protein-synthesizing GTPase (eif2s3), Xenopus tropicalis

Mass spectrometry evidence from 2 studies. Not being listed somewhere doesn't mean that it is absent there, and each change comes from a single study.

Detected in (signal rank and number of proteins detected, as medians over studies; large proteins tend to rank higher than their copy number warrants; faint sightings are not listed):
  embryo	rank 330 of 1900 (1 study)
  toe tip with claw	rank 540 of 2100 (1 study)
  toe tip	rank 650 of 2300 (1 study)
  back skin	rank 740 of 2100 (1 study)